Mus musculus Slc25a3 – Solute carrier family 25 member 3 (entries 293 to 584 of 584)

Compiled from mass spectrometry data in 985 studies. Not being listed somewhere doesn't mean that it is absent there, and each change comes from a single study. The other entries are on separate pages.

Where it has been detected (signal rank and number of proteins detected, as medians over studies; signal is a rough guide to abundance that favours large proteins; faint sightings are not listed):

  urine  no. 190 of 640 (3 studies, 170 to 320)
  liver endothelial cells  no. 480 of 4100 (1 study)
  4-cell embryo  no. 330 of 1700 (4 studies, 130 to 540)
  8-cell embryo  no. 340 of 1900 (4 studies, 120 to 520)
  Th2 cells  no. 680 of 7200 (2 studies, 260 to 1100)
  sublingual gland  no. 500 of 3900 (1 study)
  type II pneumocytes  no. 320 of 1600 (1 study)
  iKras PDAC cells  no. 580 of 5100 (1 study)
  naive CD4+ T cells  no. 490 of 3500 (4 studies, 360 to 620)
  pre-B cells  no. 450 of 3000 (2 studies, 310 to 600)
  RAW264.7 cells (Mus musculus with Streptococcus suis)  no. 440 of 2800 (1 study)
  mast cells  no. 680 of 6600 (1 study)
  colonic mucus  no. 330 of 1500 (1 study)
  neocortex  no. 620 of 5100 (1 study)
  hematopoietic stem cells  no. 340 of 1500 (3 studies, 45 to 930)
  induced regulatory T cells  no. 540 of 3800 (1 study)
  pluripotent stem cells  no. 740 of 7000 (1 study)
  feces  no. 280 of 990 (1 study)
  KPK cells  no. 540 of 3700 (1 study)
  cortical projection neurons  no. 340 of 1400 (1 study)
  tendon  no. 490 of 3000 (2 studies, 170 to 820)
  2-cell embryo  no. 400 of 1800 (2 studies, 220 to 570)
  preMegE bone marrow progenitors  no. 600 of 4200 (1 study)
  cecal submucosal edema  no. 420 of 2100 (1 study)
  forebrain  no. 640 of 4700 (2 studies, 410 to 870)
  middle cerebral artery  no. 310 of 1100 (1 study)
  oocytes and preimplantation embryos  no. 490 of 2600 (1 study)
  feces (microbial community with Mus musculus)  no. 260 of 720 (2 studies, 210 to 300)
  intestinal crypts  no. 600 of 3800 (2 studies, 180 to 1000)
  abscess interface (Mus musculus with Staphylococcus aureus)  no. 460 of 2200 (1 study)
  lung neutrophils  no. 650 of 4000 (2 studies, 340 to 960)
  full-grown oocytes  no. 590 of 3200 (2 studies, 420 to 760)
  bone marrow pro/pre-B cells  no. 680 of 4200 (1 study)
  calvaria  no. 730 of 4600 (1 study)
  intestinal crypt (Paneth cell-enriched)  no. 340 of 1000 (1 study)
  PMJ2-R cells  no. 210 of 370 (1 study)
  reticulocytes  no. 490 of 2000 (1 study)
  saliva  no. 580 of 2700 (1 study)
  bone marrow stromal cells  no. 310 of 800 (1 study)
  periodontal ligament  no. 250 of 500 (1 study)
  lacrimal gland  no. 430 of 1500 (1 study)
  forearm bone  no. 900 of 6400 (1 study)
  1-cell embryo  no. 520 of 2000 (2 studies, 260 to 780)
  MC3T3 cells  no. 260 of 480 (1 study)
  kidney abscess (Mus musculus with Staphylococcus aureus)  no. 560 of 2100 (1 study)
  dorsal root ganglion macrophages  no. 530 of 1900 (1 study)
  LSK hematopoietic stem and progenitor cells  no. 480 of 1500 (1 study)
  3T3-L1 adipocytes  no. 690 of 3000 (1 study)
  pelvis  no. 980 of 6100 (1 study)
  ML-1 cells  no. 1100 of 7000 (1 study)
  tear fluid  no. 480 of 1300 (2 studies, 460 to 500)
  KP-1 cells  no. 830 of 3600 (1 study)
  hepatocellular carcinoma tumor  no. 470 of 1100 (1 study)
  spleen T cells  no. 840 of 3300 (1 study)
  renal proximal tubule cells  no. 720 of 2000 (1 study)
  lens fiber cells  no. 780 of 2300 (1 study)
  mini-oocytes  no. 1300 of 6000 (1 study)
  lineage-negative bone marrow cells  no. 1100 of 4000 (1 study)
  midbrain  no. 1300 of 5100 (1 study)
  femur  no. 1500 of 6200 (1 study)
  back skin dermis  no. 830 of 1900 (1 study)
  ear dermis  no. 860 of 2000 (1 study)
  synovial fluid  no. 850 of 2000 (1 study)
  gonadal white adipose tissue  no. 700 of 1000 (1 study)
  pancreatic ductal adenocarcinoma xenograft (Homo sapiens with Mus musculus)  no. 1200 of 2800 (1 study)
  mammary tumor cells  no. 1200 of 2800 (2 studies, 710 to 1700)
  immortalized bone marrow-derived macrophages  no. 1600 of 4400 (5 studies, 200 to 1800)
  cerebrospinal fluid  no. 1000 of 1700 (2 studies, 160 to 1900)
  peripheral nerve  no. 1700 of 2900 (1 study)
  mammary xenograft tumor (Homo sapiens with Mus musculus)  no. 3600 of 8100 (1 study)

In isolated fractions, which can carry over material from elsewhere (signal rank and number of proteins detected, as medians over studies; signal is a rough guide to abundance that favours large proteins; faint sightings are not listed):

  striatum, synaptosomes  no. 11 of 7800 (1 study)
  hippocampus, autophagic vesicles  no. 8 of 1800 (1 study)
  mesothelial cells, membranes  no. 22 of 6000 (1 study)
  small intestinal epithelial cells, membranes  no. 24 of 6400 (1 study)
  GT1-7 cells, light organelle pellet  no. 19 of 3500 (1 study)
  heart, integral membranes  no. 11 of 1100 (1 study)
  hepatic stellate cells, membranes  no. 21 of 3900 (1 study)
  striatum, synaptic membranes  no. 18 of 2700 (2 studies, 13 to 23)
  bone marrow, membranes  no. 33 of 8500 (1 study)
  frontal cortex, synaptosomes  no. 22 of 3000 (1 study)
  heart, decellularized extracellular matrix  no. 22 of 2600 (1 study)
  retina, membranes  no. 22 of 2600 (2 studies, 10 to 35)
  kidney, integral membranes  no. 20 of 1700 (1 study)
  brown adipocytes, mitochondria  no. 28 of 3200 (1 study)
  prefrontal cortex, synaptic membranes  no. 30 of 3100 (1 study)
  hippocampus, P2 membrane fraction  no. 31 of 2900 (1 study)
  brain microvessels, microvascular fragments  no. 58 of 9100 (1 study)
  GT1-7 cells, mitochondria  no. 37 of 3400 (1 study)
  hippocampus, synaptic membranes  no. 34 of 2900 (1 study)
  skeletal muscle, integral membranes  no. 22 of 1100 (1 study)
  retina photoreceptor segments, photoreceptor segments  no. 38 of 3000 (1 study)
  cerebral cortex, synaptosomes  no. 48 of 4800 (3 studies, 39 to 130)
  striatum synaptosomes, synaptosomes  no. 35 of 2500 (1 study)
  spleen, integral membranes  no. 33 of 2200 (1 study)
  intestine, integral membranes  no. 33 of 1900 (1 study)
  forebrain, integral membranes  no. 34 of 1900 (1 study)
  lung, integral membranes  no. 43 of 2200 (1 study)
  brain, membranes  no. 60 of 3900 (3 studies, 23 to 83)
  synaptosomes  no. 46 of 2300 (2 studies, 43 to 49)
  hippocampus, synaptosomes  no. 60 of 3900 (6 studies, 43 to 250)
  kidney, extracted fraction  no. 47 of 2300 (1 study)
  cortical neuron soma, soma  no. 77 of 5800 (1 study)
  heart, membranes  no. 66 of 3800 (2 studies, 33 to 98)
  kidney tubular epithelial cells, mitochondria  no. 40 of 1400 (1 study)
  striatum, synaptic mitochondria  no. 35 of 1000 (1 study)
  urinary bladder, integral membranes  no. 49 of 1800 (1 study)
  skeletal muscle, soluble fraction  no. 64 of 3100 (1 study)
  embryonic stem cells, cell surface  no. 38 of 1000 (1 study)
  brain, mitochondria  no. 59 of 2400 (3 studies, 5 to 64)
  cerebellum, synaptic membranes  no. 68 of 3000 (1 study)
  cerebral cortex, synaptoneurosomes  no. 94 of 5500 (2 studies, 73 to 110)
  brain, synaptosomes  no. 55 of 1800 (1 study)
  spinal cord, insoluble fraction  no. 81 of 3800 (1 study)
  heart, mitochondria  no. 40 of 890 (15 studies, middle half 22 to 62)
  4T1 cells, big extracellular vesicles  no. 34 of 620 (1 study)
  brain, synaptoneurosomes  no. 91 of 4300 (1 study)
  gastrocnemius muscle, soluble fraction  no. 93 of 4300 (1 study)
  brain and spinal cord, myelin  no. 94 of 4400 (1 study)
  embryonic fibroblasts, membranes  no. 87 of 3700 (1 study)
  kidney, mitochondria  no. 49 of 1100 (2 studies, 45 to 53)
  striatum, crude synaptosomes  no. 42 of 830 (1 study)
  heart left ventricle, soluble fraction  no. 92 of 3800 (1 study)
  dental epithelium, cytoplasm  no. 43 of 790 (1 study)
  inferior colliculus, synaptosome-enriched P2 fraction  no. 110 of 4700 (1 study)
  testis, extracellular vesicles  no. 40 of 500 (1 study)
  brain, synaptic vesicles  no. 100 of 3100 (1 study)
  induced regulatory T cells, cell surface  no. 91 of 2400 (1 study)
  intestinal organoids, mitochondria  no. 98 of 2700 (1 study)
  liver, membranes  no. 110 of 3500 (1 study)
  cerebral cortex, synaptic membranes  no. 71 of 1100 (1 study)
  splenic dendritic cells, intracellular compartment  no. 83 of 1500 (1 study)
  liver, cytoplasm  no. 190 of 6600 (1 study)
  skeletal muscle, mitochondria  no. 45 of 340 (3 studies, 16 to 56)
  cerebral cortex, cytosol  no. 230 of 8200 (1 study)
  cortical neuron neurites, neurites  no. 170 of 4500 (1 study)
  brain, myelin  no. 65 of 640 (5 studies, 48 to 280)
  E0771 LM2 cells, plasma membrane  no. 160 of 3300 (1 study)
  skeletal muscle, insoluble fraction  no. 120 of 1800 (1 study)
  brain, extracellular vesicles  no. 110 of 1700 (4 studies, 33 to 490)
  liver, mitochondria  no. 120 of 1500 (8 studies, middle half 110 to 170)
  gonadal white adipocytes, culture medium  no. 250 of 6900 (1 study)
  primary myoblasts, cytoplasm  no. 190 of 3800 (1 study)
  heart, amyloid fibrils  no. 55 of 310 (1 study)
  C2C12 cells, nucleus  no. 240 of 5800 (1 study)
  dental epithelium, nucleus  no. 140 of 2000 (1 study)
  sciatic nerve, myelin  no. 110 of 1000 (1 study)
  brain, mitochondrial-derived vesicles  no. 61 of 330 (1 study)
  retina outer nuclear layer, outer nuclear layer  no. 190 of 3200 (1 study)
  cerebral cortex, synaptic fraction  no. 140 of 1700 (1 study)
  brown adipose tissue, mitochondria  no. 120 of 1100 (7 studies, 85 to 170)
  cerebellar neurons, axons  no. 120 of 1100 (1 study)
  tail tendon, high salt/SDS extract  no. 130 of 1100 (1 study)
  neocortex, polysomes  no. 180 of 2000 (1 study)
  hippocampus, FACS-sorted mossy fiber synaptosomes  no. 210 of 2400 (1 study)
  skeletal muscle, myofibrillar fraction  no. 140 of 1100 (1 study)
  striatum, extracellular vesicles  no. 120 of 790 (1 study)
  cortical neurons, axons  no. 150 of 1100 (1 study)
  splenic dendritic cells, plasma membrane  no. 170 of 1400 (1 study)
  primary hepatocytes, insoluble fraction  no. 210 of 2200 (1 study)
  leptotene/zygotene spermatocytes, chromatin  no. 190 of 1700 (1 study)
  embryonic fibroblasts, chromatin gradient fraction 3  no. 160 of 990 (1 study)
  embryonic stem cells, nuclear extract  no. 310 of 3800 (1 study)
  tail tendon, soluble fraction  no. 260 of 2600 (1 study)
  pancreas, soluble fraction  no. 320 of 4000 (1 study)
  Neuro-2a cells, soluble fraction  no. 180 of 1300 (1 study)
  C2C12 cells, cytoplasm  no. 420 of 6900 (1 study)
  small intestinal epithelial cells, cytosol  no. 380 of 4900 (1 study)
  embryonic stem cells, nucleus  no. 440 of 6700 (1 study)
  RAW264.7 cells, phagosomes  no. 300 of 2800 (1 study)
  bone marrow-derived macrophages, phagosomes  no. 260 of 2100 (1 study)
  pancreatic cancer cells, cell surface  no. 140 of 590 (1 study)
  embryonic fibroblasts, chromatin gradient fraction 4  no. 270 of 1900 (1 study)
  iKras PDAC cells, OOPS organic phase  no. 320 of 2600 (1 study)
  M1 myeloid leukemia cells, cell surface  no. 180 of 800 (1 study)
  embryonic fibroblasts, chromatin gradient fraction 2  no. 290 of 1900 (1 study)
  neocortex, 80S ribosomes  no. 320 of 2200 (1 study)
  embryonic stem cells, mitotic chromosomes  no. 420 of 3100 (1 study)
  embryonic stem cells, ribosome pellet  no. 210 of 730 (1 study)
  lung, soluble fraction  no. 350 of 1900 (1 study)
  pluripotent stem cells, chromatin  no. 710 of 5600 (1 study)
  lung, insoluble fraction  no. 420 of 2000 (1 study)
  lung, extracellular vesicles  no. 490 of 2600 (1 study)
  hippocampus, cytosol  no. 860 of 7800 (1 study)
  adipocytes, extracellular vesicles  no. 420 of 1800 (1 study)
  blood plasma, extracellular vesicles  no. 390 of 1500 (1 study)
  embryonic stem cells, cytosol  no. 650 of 3300 (1 study)
  cortical neurons, membranes  no. 520 of 1900 (1 study)
  bone marrow-derived dendritic cells, phagosomes  no. 580 of 2300 (1 study)
  brain, nucleus  no. 680 of 3100 (1 study)
  pachytene/diplotene/diakinesis spermatocytes, chromatin  no. 560 of 2000 (1 study)
  dermal microvascular endothelial cells, extracellular vesicles  no. 750 of 3300 (1 study)
  stem cells, chromatin  no. 860 of 4300 (1 study)
  T-cell blasts, T-cell immunological synaptosomes  no. 770 of 3300 (1 study)
  brain endothelial cells, extracellular vesicles  no. 1200 of 4900 (1 study)
  epiblast stem cells, chromatin  no. 1200 of 4000 (1 study)
  bone marrow, cytoplasm  no. 2100 of 8000 (1 study)

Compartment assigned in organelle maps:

  mitochondrion  cortical neurons, liver, E14TG2a cells, RAW264.7 cells

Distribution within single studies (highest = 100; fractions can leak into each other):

  heart mitochondria 100, kidney mitochondria 44, liver mitochondria 23, brown adipose tissue mitochondria 21
  kidney 100, lung 27, spleen 10, thymus 7
  kidney 100, brain 67, liver 43
  heart 100, brain 38, stomach 31, skeletal muscle 29, down to small intestine 4
  fractions of 4T1 cells: motile vesicles 100, blebbisomes 73, 2800 g pellet 56, large extracellular vesicles 9, down to small extracellular vesicles 1

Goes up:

  LPS + IL-4 stimulation vs naive — primary B cells from mouse lymph nodes, activated in culture — 1.7-fold (n=3)
  voluntary wheel running vs sedentary, female mice at ZT4 — biceps femoris muscle of young mice — 1.5-fold (n=3)
  blastocyst vs full-grown oocyte — blastocysts from C57BL/6J female x PWK/PhJ male mice, cultured in vitro from 8-cell embryos vs full-grown oocytes of C57BL/6J female mice — 2-fold (n=2)
  mTOR inhibitor (5 days) vs normal E4.5 — single pre-implantation mouse embryos — 1.7-fold (n=4)
  Compound 27 Elovl1 inhibitor (7 days) vs vehicle — membrane fraction of bone marrow cells from INR leukemic mice co-cultured with bone marrow endothelial cells — 2.1-fold (n=3)
  4 weeks vs 1 week of age — brain of C57BL/6J mice — 3-fold (n=9)
  Zbed6 knockout vs wild type — C2C12 mouse myoblast cells — 1.6-fold
  CD3/CD28 activation for 24 h vs non-stimulated, empty vector — primary CD4+ T cells from mice transduced with an empty vector — 1.6-fold (n=4)
  CD3/CD28 activation for 48 h vs non-stimulated, empty vector — primary CD4+ T cells from mice transduced with an empty vector — 1.5-fold (n=4)
  ZNG1 mutant vs wild type, both with Beng50 — cultured mouse cells with mutant ZNG1 vs cultured mouse cells with wild-type ZNG1 — 1.6-fold (n=4)
  CYLD-deficient vs wild-type, day 3 of reprogramming — mouse embryonic fibroblasts and early iPSC colonies during reprogramming with Yamanaka factors — 1.9-fold (n=3)
  CYLD-deficient vs wild-type, day 4 of reprogramming — mouse embryonic fibroblasts and early iPSC colonies during reprogramming with Yamanaka factors — 1.5-fold (n=3)
  2i + LIF medium vs serum + LIF medium — 46C mouse embryonic stem cells — 1.6-fold (n=2)
  COX10 knockout vs wild type — gastrocnemius muscle of adult male mice — 1.7-fold (n=3)
  hypoxia (10% O2) 48 h vs normoxia — mouse HL-1 cardiomyocyte cells — 1.7-fold (n=3)
  day 4 neutrophils vs day 0 progenitors, control cells — neutrophils differentiated from mouse Hoxb8 cells for 4 days vs mouse Hoxb8 cell-derived progenitors, before differentiation — 1.6-fold (n=3)
  4 weeks vs 1 week of age — kidney of C57BL/6J mice — 2.6-fold (n=10)
  NPLC0393 vs no NPLC0393, both with CCl4 — liver of male C57BL/6 mice — 1.6-fold (n=3)
  IMT vs vehicle, both on a high-fat diet — liver tissue of adult male C57BL/6N mice on a high-fat diet — 1.6-fold (n=3)
  IMT vs vehicle, both on a chow diet — ultrapure mitochondria isolated from liver of adult male C57BL/6N mice on a chow diet — 1.6-fold (n=3)
  liver-specific Lonp1 knockout vs wild type — liver of mice — 1.7-fold (n=3)
  IgE, IL-4 and IL-33 vs untreated — cultured primary mouse mast cells — 1.6-fold (n=4)
  day 21 vs day 7 of osteogenic differentiation — matrix vesicles isolated from extracellular matrix of MC3T3-E1 mouse osteoblast cultures — 1.4-fold (n=3)
  osmotic stress (sucrose 450 mosm/L, 24 h) vs control medium, both mock transfected — mouse embryonic fibroblast (MEF) cells — 1.6-fold (n=5)
  osmotic stress (sucrose 450 mosm/L, 24 h) vs control medium, both Bpgm knockdown — mouse embryonic fibroblast (MEF) cells — 1.5-fold (n=5)
  LPS (24 h) vs untreated — mouse RAW 264.7 macrophage cells — 1.6-fold (n=3)
  Ube2h conditional knockout (Vav1-Cre) vs wild type — sorted blood reticulocytes of mice — 1.4-fold (n=3)
  cold (5 °C) vs thermoneutral (30 °C), 3 weeks — subcutaneous white adipose tissue of male C57BL/6J mice — 1.8-fold (n=5)
  human aromatase overexpression (AROM+) vs wild type — testis of 11-month-old male mice — 1.6-fold (n=3)

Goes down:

  activated vs naive — primary B cells from mouse lymph nodes — 1.9-fold (n=3)
  Cct8 knockout vs wild type, resting — naive CD4 T cells sorted from lymph nodes of mice — 1.8-fold (n=3)
  DSS colitis day 10 vs healthy — decellularized extracellular matrix of colon from mice — 2-fold (n=5)
  wild-type C. rodentium-attached cells (6 dpi) vs uninfected — EpCAM+ colonic epithelial cells sorted from distal colon of C57BL/6 mice — 1.4-fold (n=3)
  CRM12 C. rodentium-attached cells (6 dpi) vs uninfected — EpCAM+ colonic epithelial cells sorted from distal colon of C57BL/6 mice — 1.4-fold (n=3)
  Usp30 knockout vs wild type, IL-2 maintained — in vitro activated cytotoxic T lymphocytes from mouse, maintained in IL-2 — 3.6-fold (n=4)
  Usp30 knockout vs wild type, both restimulated with anti-CD3 for 4.5 h — in vitro activated cytotoxic T lymphocytes from mouse, maintained in IL-2 — 3.2-fold (n=4)
  Usp30 knockout vs wild type, both restimulated with anti-CD3 for 4.5 h plus cycloheximide — in vitro activated cytotoxic T lymphocytes from mouse, maintained in IL-2 — 3.5-fold (n=4)
  RAPIDASH eluate vs sucrose cushion pellet — ribosome-associated proteins enriched by RAPIDASH from mouse E14 embryonic stem cells vs ribosome-containing sucrose cushion pellet from mouse E14 embryonic stem cells — 3.7-fold (n=3)
  4 weeks high-fat diet then 4 weeks chow vs 8 weeks regular chow — epididymal visceral white adipose tissue of mice — 2.1-fold (n=5)
  heterozygous Chchd10 mutant knock-in vs wild type — heart tissue of mice — 3.1-fold (n=4)
  Barth syndrome model vs wild type, both given solvent — heart tissue of mice — 1.8-fold (n=3)
  AAV wild-type Rbm20 vs PBS, in wild-type mice — hearts of mice — 1.7-fold (n=4)
  Rbm20-R636Q homozygous (DCM) vs wild type, both given PBS — hearts of mice — 1.4-fold (n=4)
  Rbm20 P635L knock-in vs wild type — NP-40 soluble fraction of left ventricles of 14-17 week old mice — 1.4-fold (n=6)
  Rbm20 R636Q knock-in vs wild type — NP-40 soluble fraction of left ventricles of 14-17 week old mice — 1.4-fold (n=6)
  unilateral ureteral obstruction vs sham operation — kidney of adult mice — 3.5-fold (n=5)
  obese-mouse adipocyte EVs (ultracentrifugation) vs vehicle — SILAC heavy-labelled mouse MIN6 insulinoma cells — 1.6-fold (n=4)
  4F mini-oocytes (day 21) vs in vivo fully grown oocytes — oocyte-like cells (mini-oocytes) induced in culture from mouse embryonic stem cells vs fully grown oocytes collected from ovaries of mice — 4.8-fold (n=3)
  E17 vs E15.5 — polysome fraction from neocortex of CD-1 mice — 1.7-fold (n=3)
  Pkp2 conditional knockout vs control — right ventricle of mice — 1.7-fold (n=5)
  homozygous R349P desmin knock-in vs wild type, type I fibers — laser-microdissected type I fibers of soleus and tibialis anterior muscle from mice — 2.9-fold (n=3)
  smooth muscle-specific LRP1 knockout vs wild type — superior mesenteric artery of 14-week-old mice — 2.4-fold (n=4)

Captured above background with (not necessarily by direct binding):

  astrocyte TurboID endfoot pull-down vs tdTomato control pull-down, both PBS-injected — streptavidin pull-downs of biotinylated proteins from isolated cortical blood vessels of adult mice with astrocyte-specific AAV expression — 3.7-fold (n=3)
  astrocyte TurboID endfoot pull-down vs tdTomato control pull-down, both LPS-injected — streptavidin pull-downs of biotinylated proteins from isolated cortical blood vessels of adult mice with astrocyte-specific AAV expression — 5-fold (n=3)
  anti-EZH2 pull-down vs IgG control — immunoprecipitates from the cytoplasmic fraction of mouse B16 melanoma cells — 2.2-fold (n=3)
  TurboID-expressing cells vs untransduced cells, both with biotin and PBS — streptavidin pull-downs of biotinylated proteins from BV-2 mouse microglia expressing TurboID alone vs streptavidin pull-downs of biotinylated proteins from untransduced BV-2 mouse microglia — 4.1-fold (n=3)
  FAM134B1/FAM134B2 complex pull-down vs uninduced control — BiCAP GFP-trap pull-downs of FAM134B1-Venus fragment complexes from C2C12 myotubes — 2.1-fold (n=4)
  CD5-OST pull-down vs wild-type control pull-down, not stimulated — Strep-Tactin pull-downs from short-term expanded primary CD4+ T cells of mice — 8.9-fold (n=3)
  CD5-OST pull-down vs wild-type control pull-down, anti-CD3 and anti-CD4 stimulation for 30 s — Strep-Tactin pull-downs from short-term expanded primary CD4+ T cells of mice — 7.5-fold (n=3)
  CD5-OST pull-down vs wild-type control pull-down, anti-CD3 and anti-CD4 stimulation for 120 s — Strep-Tactin pull-downs from short-term expanded primary CD4+ T cells of mice — 3.2-fold (n=3)
  CD5-OST pull-down vs wild-type control pull-down, anti-CD3 and anti-CD4 stimulation for 300 s — Strep-Tactin pull-downs from short-term expanded primary CD4+ T cells of mice — 14-fold (n=3)
  CD2-OST pull-down vs untagged wild-type control, non-stimulated — Strep-Tactin pull-downs from primary CD4+ T cells of mice — 2.7-fold (n=3)
  TUBA4A pull-down vs GFP alone — affinity pull-downs from cultured mouse cells — quantified only in TUBA4A bait (n=8)
  Smarca5-FLAG pull-down vs untagged wild-type control pull-down — anti-FLAG pull-downs from nuclear lysates of mouse embryonic stem cells — quantified only in Smarca5-FLAG (n=3)
  FLAG-MTFP1 pull-down vs wild type control pull-down — anti-FLAG pull-downs from hearts of adult mice — 6.7-fold (n=4)
  photocatalyst CAT-S labeling vs no-catalyst control — streptavidin pull-downs of mitochondrial proximity-labeled proteins from dissociated kidney cells of healthy C57BL/6 mice — 4.9-fold (n=3)
  SSBP1 antibody vs PABPC1 antibody — antibody-guided proximity-labeling pull-downs from mouse RAW264.7 macrophage cells — 2.5-fold (n=3)
  B2 SINE 5' fragment RNA pull-down vs biotin-only pull-down — sciatic nerve axoplasm of mice, pulled down with biotinylated RNA — 3-fold (n=3)
  B2 SINE 3' fragment RNA pull-down vs biotin-only pull-down — sciatic nerve axoplasm of mice, pulled down with biotinylated RNA — 2.5-fold (n=3)

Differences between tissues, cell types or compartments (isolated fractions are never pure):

  big EVs vs small EVs — Mus musculus 4T1 cells — 63-fold higher (n=3)
  MoVes vs small EVs — extracellular vesicles from mouse 4T1 breast cancer cells — 220-fold higher (n=3)
  MoVes vs large EVs — extracellular vesicles from mouse 4T1 breast cancer cells — 9.3-fold higher (n=3)
  heart vs brown adipose tissue — Mus musculus mitochondria — 4.8-fold higher (n=5)
  heart vs skeletal muscle — Mus musculus — 1.5-fold higher (n=4)
  kidney vs brain — Mus musculus — 1.5-fold higher (n=2)
  kidney vs liver, ZT7 — Mus musculus nuclear extract — 2.8-fold higher (n=3)
  abscess vs cortex, 4 days post infection — Mus musculus — 3-fold lower (n=3)
  abscess vs cortex, 10 days post infection — Mus musculus — 12-fold lower (n=2)
  liver vs heart — Mus musculus mitochondria — 3.9-fold lower (n=5)
  liver vs kidney — Mus musculus — 1.6-fold lower (n=4)
  liver vs brain — Mus musculus — 1.6-fold lower (n=2)
  lung vs kidney — Mus musculus — 4.4-fold lower (n=3)
  mesangial cells vs endothelial cells — Mus musculus — 1.6-fold higher (n=5)
  outer nuclear layer vs photoreceptor segments, in control mice — Mus musculus — 5.8-fold lower (n=6)
  right atrium vs right ventricle — heart tissue of mice — 1.6-fold lower (n=3)
  epithelial cell-enriched fraction vs whole jejunum tissue — Mus musculus — 1.6-fold higher (n=9)
  TIS vs parental cell lysate — Mus musculus T-cell blasts — 2.2-fold lower (n=3)
  exosomes vs parental cell lysate — Mus musculus T-cell blasts — 2.2-fold lower (n=3)
  TIS vs parental cell lysate — Mus musculus T-cell blasts — 1.6-fold lower (n=3)
  exosomes vs parental cell lysate — Mus musculus T-cell blasts — 4.9-fold lower (n=3)